**Slc22a4 Solute carrier family 22 member 4, Rattus norvegicus**

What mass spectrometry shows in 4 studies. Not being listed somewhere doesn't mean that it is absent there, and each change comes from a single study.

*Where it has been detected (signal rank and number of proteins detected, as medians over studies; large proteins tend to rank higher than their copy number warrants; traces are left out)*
urine; rank 600 of 1900 (1 study)
kidney tubules; rank 2800 of 5900 (1 study)
kidney; rank 3900 of 7600 (2 studies, 3800 to 4100)
glomerulus; rank 3900 of 6200 (1 study)

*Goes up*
hippocampus of 8.5-month-old male rats | NHE6 knockout vs wild type | 1.3-fold (n=7)